Homo sapiens Coiled-coil domain-containing protein 71L (CCDC71L) [Q8N9Z2]

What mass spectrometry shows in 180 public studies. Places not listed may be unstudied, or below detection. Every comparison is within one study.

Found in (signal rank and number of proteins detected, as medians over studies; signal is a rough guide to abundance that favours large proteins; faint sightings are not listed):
- microglia | #1400 of 7200 (1 study)
- IMR-90 cells | #1700 of 7500 (1 study)
- KMS-34 cells | #1600 of 4700 (1 study)
- pancreatic cancer cells | #1800 of 5900 (2 studies, 1300 to 2400)
- bone marrow mesenchymal stromal cells | #2000 of 5800 (1 study)
- OE33 cells | #1900 of 5500 (1 study)
- H460 cells | #2100 of 6500 (1 study)
- foreskin fibroblasts | #2500 of 9000 (1 study)
- K562 cells | #2700 of 6900 (15 studies, middle half 2300 to 3300)
- imBMEP-A cells | #1900 of 3500 (1 study)
- hepatocytes | #2400 of 5200 (1 study)
- prostate cancer organoids | #2900 of 7100 (1 study)
- hematopoietic stem cells | #2000 of 3500 (1 study)
- melanoma | #3000 of 7300 (1 study)
- Flp-In T-REx 293 cells | #3300 of 8300 (1 study)
- CD4+ T cells | #3200 of 7700 (2 studies, 2100 to 4300)
- HFF-1 cells (Homo sapiens with Human betaherpesvirus 5) | #2600 of 5100 (1 study)
- MAST109 cells | #3500 of 8700 (1 study)
- JeKo-1 cells | #2800 of 5500 (1 study)
- NCI-H660 cells | #3700 of 9500 (1 study)
- AML cells | #3000 of 6000 (1 study)
- KCNR cells | #3600 of 8700 (1 study)
- iPSC-derived dopaminergic neurons | #3600 of 8800 (1 study)
- synovial fibroblasts | #3000 of 6000 (1 study)
- SH-SY5Y cells | #3400 of 7500 (9 studies, middle half 3200 to 4500)
- Mast97 cells | #3700 of 8700 (1 study)
- EBC-1 cells | #3400 of 7100 (1 study)
- MD55A3 cells | #3600 of 7700 (1 study)
- SUM159PT cells | #3400 of 6400 (1 study)
- MDA-MB-231 cells | #3700 of 7800 (2 studies, 2400 to 5100)
- Hs 578T cells | #3200 of 5800 (1 study)
- gastric cancer cell lines | #3700 of 7500 (1 study)
- RPMI 8226 cells | #3000 of 4900 (1 study)
- EA.hy926 cells | #3800 of 7900 (2 studies, 3600 to 4100)
- monocyte-derived macrophages | #3300 of 5700 (1 study)
- A-498 cells | #3800 of 7400 (1 study)
- SiHa cells (Homo sapiens with Human papillomavirus type 16) | #2700 of 3900 (1 study)
- MIA PaCa-2 cells | #3400 of 6100 (8 studies, middle half 3200 to 4100)
- SCC13 cells | #2900 of 4400 (1 study)
- MDA-MB-468 cells | #4200 of 8800 (2 studies, 3400 to 4900)
- HEK293T cells | #4100 of 8600 (5 studies, 1600 to 6500)
- iPSC-derived cardiomyocytes | #4700 of 11000 (1 study)
- brain endothelial cells | #4300 of 8500 (1 study)
- MCF7 cells | #4000 of 7400 (2 studies, 3100 to 4900)
- DAOY cells | #3900 of 7000 (1 study)
- mesenchymal stem cells | #4000 of 7200 (2 studies, 3000 to 5000)
- A375 cells | #4500 of 9000 (1 study)
- CD8+ CAR-T cells | #3800 of 6400 (1 study)
- aortic endothelial cells | #4500 of 8600 (1 study)
- HT-29 cells | #3900 of 6700 (2 studies, 1800 to 6100)
- HEK293 cells | #4200 of 7500 (11 studies, middle half 2700 to 5300)
- embryoid bodies | #4700 of 9500 (1 study)
- H441 cells | #4300 of 7700 (2 studies, 4200 to 4400)
- pancreatic tumor | #4300 of 7600 (1 study)
- embryonic stem cells | #4200 of 7200 (3 studies, 3500 to 4900)
- colorectal tumor | #5000 of 10000 (1 study)
- HCT116 cells | #4600 of 8300 (7 studies, 2500 to 5800)
- prostate cancer cells | #4600 of 8400 (2 studies, 4200 to 5000)
- lung endothelial cells | #4700 of 8500 (1 study)
- kidney endothelial cells | #4700 of 8500 (1 study)
- BE(2)-C cells | #4500 of 7400 (1 study)
- liver endothelial cells | #4800 of 8400 (1 study)
- HUVEC | #4900 of 8900 (2 studies, 4500 to 5300)
- medulloblastoma | #4800 of 8200 (1 study)
- fibroblasts | #4600 of 7600 (1 study)
- medulloblastoma tumor | #4900 of 8300 (1 study)
- CD34+ hematopoietic stem/progenitor cells | #4500 of 7000 (1 study)
- BJ-5ta cells | #4300 of 6400 (1 study)
- SEM cells | #4900 of 8100 (1 study)
- umbilical vein endothelial cells | #4400 of 6700 (1 study)
- lymphoma cell lines | #5200 of 9100 (1 study)
- cardiac endothelial cells | #5000 of 8400 (1 study)
- mobilized peripheral blood CD34+ cells | #5000 of 8300 (1 study)
- induced pluripotent stem cells | #4900 of 7800 (7 studies, 3500 to 5700)
- neural progenitor cells | #4700 of 7500 (2 studies, 4600 to 4900)
- cholangiocytes | #4800 of 7500 (1 study)
- SK-MEL-2 cells | #4500 of 6600 (1 study)
- trophectoderm-like cells | #5200 of 8600 (1 study)
- HFF-1 cells | #4800 of 7200 (2 studies, 3300 to 6200)
- N/TERT-1 keratinocytes | #4700 of 6900 (1 study)
- liver sinusoidal endothelial cells | #4700 of 6800 (1 study)
- cerebral organoids | #5000 of 7800 (1 study)
- endothelial colony forming cells | #5200 of 8300 (1 study)
- BT-20 cells | #5200 of 8100 (1 study)
- cultured cancer cells | #5300 of 8300 (1 study)
- ovarian tumor | #5300 of 8100 (2 studies, 4800 to 5700)
- A2780 cells | #5100 of 7600 (2 studies, 4900 to 5400)
- MM.1S cells | #5400 of 8300 (1 study)
- ARPE-19 cells | #5400 of 8300 (1 study)
- HEK293 Flp-In cells | #5500 of 8400 (1 study)
- RKO cells | #5100 of 7300 (1 study)
- blood outgrowth endothelial cells | #5600 of 8300 (1 study)
- LNCaP cells | #5700 of 8800 (1 study)
- leukemic stem/progenitor cells | #5400 of 7800 (1 study)
- RC-K8 cells | #5400 of 7800 (1 study)
- SNU-C5 cells (Homo sapiens with Escherichia coli) | #5900 of 9100 (1 study)
- SK-MEL-28 cells | #6800 of 11000 (1 study)
- PC-3 cells | #6200 of 9000 (1 study)
- 1321N1 cells | #7400 of 11000 (1 study)

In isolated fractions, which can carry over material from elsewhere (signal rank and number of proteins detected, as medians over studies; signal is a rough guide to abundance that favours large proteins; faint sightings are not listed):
- foreskin fibroblasts, cytoplasm | #890 of 5900 (1 study)

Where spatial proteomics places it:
- nucleus, including speckles | HCC827 cells, U251 cells
- nucleus | NCI-H1975 cells, Flp-In 293 cells

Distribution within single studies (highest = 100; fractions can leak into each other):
- thyroid cancer cells 100, pleura cancer cell lines 86, upper aerodigestive tract cancer cell lines 69, bone cancer cell lines 65, down to soft tissue cancer cell lines 23
- SUM149PT cells 100, MDA-MB-157 cells 60, BT-20 cells 57, HCC38 cells 48, down to CAL-51 cells 37
- MDA-MB-468 cells 100, HCC1937 cells 74, SUM185PE cells 73, MDA-MB-231 cells 53, down to HCC2157 cells 31
- foreskin fibroblasts 100, embryoid bodies 37, embryonic stem cells 34
- foreskin fibroblasts 100, embryoid bodies 25, embryonic stem cells 19
- Kasumi-2 cells 100, MHH-CALL-2 cells 95, MHH-CALL-3 cells 90, 380 cells 89, down to MOLT-14 cells 28
- SNU-182 cells 100, SNU-387 cells 9, HLF cells 7
- K562 cells 100, LPS141 cells 15, A431 cells 14, SK-MEL-2 cells 14, down to BLM cells 6
- MIA PaCa-2 cells 100, Panc 10.05 cells 23, HPAC cells 4, SW1990 cells 2
- SNU-182 cells 100, SNU-387 cells 9, HLF cells 7, PH5CH-LTm cells 4
- astrocytes 100
- fractions of neural stem cells: nucleus 100, whole 34, cytosol 20
- K562 cells 100, MOLM-16 cells 36, NOMO-1 cells 10

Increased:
- human 22Rv1 prostate cancer cells vs human RWPE-1 benign prostate epithelial cells; 22Rv1 prostate cancer cells vs benign RWPE-1 cells, both in MEM: quantified only in 22Rv1 (n=3)
- human A549 cells; influenza A virus infection (18 h) vs mock: 1.6× (n=3)
- human A549 lung epithelial cells carrying an ISG15-promoter Renilla reporter (AIR cells); IFN-beta deltaS13 10x vs mock: 1.5× (n=3)
- human acute myeloid leukaemia cells; TGS1 knockdown vs control shRNA: 1.9× (n=3)
- primary B cells isolated from human peripheral blood and cultured; EBV infection (2 days) vs uninfected: 1.4× (n=3)
- human Calu-3 lung adenocarcinoma cells; ancestral SARS-CoV-2 (7 days) vs UV-inactivated ancestral virus: 1.3× (n=3)
- human Calu-3 lung adenocarcinoma cells; alpha variant SARS-CoV-2 (7 days) vs not infected: 1.3× (n=3)
- CT5-3hTERT cancer-associated fibroblast spheroids; everolimus vs DMSO: 1.5× (n=3)
- embryoid bodies differentiated from human hi12 iPSCs vs human hi12 induced pluripotent stem cells; embryoid bodies vs iPSCs: 1.4× (n=3)
- FACS-sorted erythroid cells from in vitro differentiation of human CD34+ hematopoietic stem and progenitor cells; late basophilic stage vs proerythroblast/early basophilic stage: 1.6× (n=4)
- FACS-sorted erythroid cells from in vitro differentiation of human CD34+ hematopoietic stem and progenitor cells; polychromatophilic stage vs late basophilic stage: 2.2× (n=4)
- FACS-sorted erythroid cells from in vitro differentiation of human CD34+ hematopoietic stem and progenitor cells; orthochromatic stage vs polychromatophilic stage: 1.8× (n=4)
- laser-microdissected epithelial cells from human fallopian tube lesions and high-grade serous carcinoma; invasive carcinoma vs FOXJ1-negative epithelium: 1.8× (n=6)
- human HEK293 cells; SDHA knockout vs control: 8.3× (n=3)
- human HEK293 wild-type cells; hypoxia (1% O2, 1 week) vs normoxia (21% O2): 1.5× (n=3)
- human HEK293T cells; chronic heat stress 39 °C for 1 day vs 37 °C, wild type: 2.1× (n=3)
- human hematopoietic stem cells cultured ex vivo; day 11 vs day 7 of culture: 6.7× (n=4)
- human imBMEP-A immortalized bone marrow erythroid progenitor cells; day 7 vs day 0 of differentiation: 3.2× (n=8)
- human KOLF2.1J iPSCs differentiated into neurons in culture; day 3 of neuronal differentiation vs undifferentiated iPSCs: 1.6× (n=5)
- human KOLF2.1J iPSCs differentiated into neurons in culture; day 7 of neuronal differentiation vs undifferentiated iPSCs: 1.8× (n=5)
- human Ff-I01 iPSCs differentiated into hepatocyte-like cells in 2D culture; day 4 of differentiation vs day 0 iPSCs: 1.8× (n=2)
- human Ff-I01 iPSCs differentiated into hepatocyte-like cells in 2D culture; day 7 of differentiation vs day 0 iPSCs: 4.4× (n=3)
- human Ff-I01 iPSCs differentiated into hepatocyte-like cells in 2D culture; day 9 of differentiation vs day 0 iPSCs: 1.6× (n=3)
- human Jurkat T cells; activation for 6 h vs unstimulated: 2.4× (n=3)
- human Jurkat T cells; activation for 18 h vs unstimulated: 2× (n=3)
- human LNCaP cells; compound T (48 h) vs DMSO: 2.1× (n=3)
- human MIA PaCa-2 pancreatic cancer cells; JPH203 vs untreated: 1.4× (n=3)
- human MM1.S multiple myeloma cells; dexamethasone vs solvent control: 1.9× (n=4)
- human MM1.S multiple myeloma cells; dexamethasone plus spironolactone 10 µM vs solvent control: 2.6× (n=4)
- in vitro polarized macrophages derived from blood monocytes of healthy donors; M1 polarization (LPS + IFN-gamma) vs M2 polarization (IL-4 + IL-13): 1.8× (n=3)
- human NCI-H1944 lung adenocarcinoma cells; IFN-γ (24 h) vs no IFN-γ, both with negative control siRNA: 1.8× (n=3)
- human NCI-H1944 lung adenocarcinoma cells; IFN-γ (48 h) vs no IFN-γ, both with negative control siRNA: 1.9× (n=3)
- human NCI-H1944 lung adenocarcinoma cells; IFN-γ (24 h) vs no IFN-γ, both with PTP4A1 siRNA: 1.3× (n=3)
- human NCI-H1944 lung adenocarcinoma cells; IFN-γ (48 h) vs no IFN-γ, both with PTP4A1 siRNA: 1.5× (n=3)
- human OCI-Ly8 diffuse large B cell lymphoma cells; DOT1L inhibitor plus EZH2 inhibitor vs DMSO: 1.7× (n=4)
- human PaTu-8902 pancreatic cancer cells; 500 nM brequinar (7 days) vs DMSO: 1.4× (n=3)
- human PaTu-8902 pancreatic cancer cells; 5 uM brequinar (7 days) vs DMSO: 1.5× (n=3)
- human PC3 prostate cancer cells vs human RWPE-1 benign prostate epithelial cells; PC3 prostate cancer cells vs benign RWPE-1 cells, both in MEM: quantified only in PC3 (n=3)
- human PC-3 prostate cancer cells; β-boswellic acid (50 µM, 48 h) vs untreated: 2× (n=3)
- human SH-SY5Y neuroblastoma cells; differentiated vs undifferentiated, wild type: 2.3× (n=3)
- human SNU-C5 colorectal cancer cells; IFNγ priming vs no priming, both infected with EPEC-0 for 2 h: 1.4× (n=2)

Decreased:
- human A549 lung adenocarcinoma cells; bleomycin (60 ug/mL, 72 h) vs DMSO control: 1.5× (n=5)
- cultured human cells; covalent PIN1 inhibitor CL41 vs DMSO: 1.5× (n=2)
- human HCC827 lung adenocarcinoma cells; gefitinib-resistant HCC827/GR vs parental HCC827: 1.7× (n=3)
- human HCT116 colorectal cancer cells; BRG1 knockout after 8 months vs early time point: 1.3× (n=2)
- human HFFF-TERT telomerase-immortalised foreskin fibroblasts; MVA infection (12 h) vs mock-infected: 1.7× (n=2)
- human HFFF-TERT telomerase-immortalised foreskin fibroblasts; MVA infection (18 h) vs mock-infected: 1.8× (n=2)
- human HT-29 colorectal adenocarcinoma cells; 25 µM mitragynine (24 h) vs DMSO vehicle: 4.9× (n=5)
- human HT-29 colorectal adenocarcinoma cells; 50 µM mitragynine (24 h) vs DMSO vehicle: 3.3× (n=5)
- NP-40-insoluble fraction of human IMR90 lung fibroblasts; replicative senescent vs proliferative: 1.7× (n=4)
- NP-40-insoluble fraction of human IMR90 lung fibroblasts; replicative senescent vs proliferative, both ATP-supplemented: 1.8× (n=4)
- total lysate of human IMR90 lung fibroblasts; replicative senescent vs proliferative: 1.7× (n=4)
- proliferative early-passage human IMR90 lung fibroblasts; Inflachromene (5 days) vs untreated: 1.7× (n=3)
- proliferative early-passage human IMR90 lung fibroblasts; DMAG-17 (3 days) vs untreated: 3.8× (n=3)
- proliferative early-passage human IMR90 lung fibroblasts; serum starvation (0.01% FBS, 1 day) vs complete medium: 1.9× (n=3)
- human IMR90 lung fibroblasts; replicative senescence vs proliferative cells: 2× (n=4)
- human iPSC-derived endothelial cells vs human induced pluripotent stem cells; iPSC-derived endothelial cells (day 21) vs undifferentiated iPSCs: 6.1× (n=3)
- human induced pluripotent stem cells differentiated into keratinocytes in culture; day 17 of differentiation vs day 0: 2.7× (n=5)
- human KOLF2.1J iPSCs differentiated into neurons in culture; day 21 of neuronal differentiation vs undifferentiated iPSCs: 1.6× (n=5)
- human KOLF2.1J iPSCs differentiated into neurons in culture; day 28 of neuronal differentiation vs undifferentiated iPSCs: 2.9× (n=5)
- human Ff-I01 iPSCs differentiated into hepatocyte-like cells in 2D culture; day 13 of differentiation vs day 0 iPSCs: 1.5× (n=3)
- human Ff-I01 iPSCs differentiated into hepatocyte-like cells in 2D culture; day 17 of differentiation vs day 0 iPSCs: 1.7× (n=2)
- human Ff-I01 iPSCs differentiated into hepatocyte-like cells in 2D culture; day 21 of differentiation vs day 0 iPSCs: 2.3× (n=3)
- NP-40-soluble proteins of human K562 cells; heat shock (0 h recovery) vs mock shock: 1.8× (n=3)
- human SK-N-BE2 neuroblastoma cells; VZV infection (48 h) vs uninfected: 1.6× (n=12)
- human U251 glioblastoma cells under continuous temozolomide treatment; temozolomide for 6 days vs untreated: 1.5× (n=5)
- human U251 glioblastoma cells under continuous temozolomide treatment; temozolomide for 10 days vs untreated: 2× (n=5)
- human U251 glioblastoma cells under continuous temozolomide treatment; temozolomide for 21 days vs untreated: 1.8× (n=5)

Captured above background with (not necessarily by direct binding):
- anti-FLAG pull-downs from human DU145 cells; SpCas9-Flag pull-down vs negative control pull-down: quantified only in SpCas9-Flag (n=3)
- engineered vascular tissues (fibrin-based 3D hydrogels) from primary human aortic smooth muscle cells, deglycosylated; guanidine-extracted ECM-enriched fraction vs tissue lysis buffer soluble fraction: 5.5× (n=7)
- BioID streptavidin pull-downs of BirA*-ARGLU1 from human Flp-In T-REx 293 cells vs streptavidin pull-downs of BirA* control from human Flp-In T-REx 293 cells; BirA*-ARGLU1 pull-down vs BirA* alone, both vehicle-treated: 22× (n=2)
- His6-tagged bait pull-downs on m-IMAC columns from human MCF-7 cell lysate; His6-Max pull-down vs His6-GFP control pull-down: 3.2× (n=3, technical repeats)
- streptavidin pull-downs from human cells with doxycycline-induced NRAS Q61R expression after 14 days of senescence induction; 673A-MA probe pull-down vs DMSO no-probe control: quantified only in 673A-MA probe (n=4)
- streptavidin pull-downs after antibody-targeted ProtA-Turbo biotinylation in human U937 cells; H3K9me3-targeted ProtA-Turbo vs IgG-targeted control: 7.7× (n=3)

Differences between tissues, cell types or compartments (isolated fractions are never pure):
- Homo sapiens; foreskin fibroblasts vs H9 embryonic stem cells: 3× higher (n=3)
- Homo sapiens; foreskin fibroblasts vs HS980 embryonic stem cells: 5.2× higher (n=3)
- Homo sapiens foreskin fibroblasts; nuclear vs cytoplasmic fraction, mock-infected: 2.1× lower (n=3)
- human neural stem cells; nucleus vs whole cell input: 2.3× higher (n=4)
- human neural stem cells; nucleus vs cytosol: 4.3× higher (n=4)

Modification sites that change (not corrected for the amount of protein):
- S48 phosphorylation (A0A0C4DGU7): human RPE-1 retinal pigment epithelial cells; DYRK1A(WT)-SFB overexpression vs parental: 2.5× lower (n=4)
- S48 phosphorylation (A0A0C4DGU7): human RPE-1 retinal pigment epithelial cells; kinase-dead DYRK1A(K188R)-SFB vs wild-type DYRK1A-SFB overexpression: 2.5× higher (n=4)
- S89 phosphorylation (Q8N9Z2): human SW-480 colorectal adenocarcinoma cells; LB-100 (4 µM, 12 h) vs untreated: 4.1× higher (n=4)
- T185 phosphorylation (Q8N9Z2): FACS-sorted erythroid cells from in vitro differentiation of human CD34+ hematopoietic stem and progenitor cells; orthochromatic stage vs polychromatophilic stage: 7.6× higher (n=4)
- T185 phosphorylation (Q8N9Z2): human RPE1 epithelial cells; DYRK1B-SFB overexpression (doxycycline, 36 h) vs DYRK1B control line: 2.1× higher (n=2)
- T185 phosphorylation (Q8N9Z2): human skin-derived mast cells cultured from skin; SCF (30 min) vs untreated: 1.6× lower (n=3)
- T185 phosphorylation (Q8N9Z2): human skin-derived mast cells cultured from foreskin tissue; SCF (30 min) vs untreated: 1.6× lower (n=3)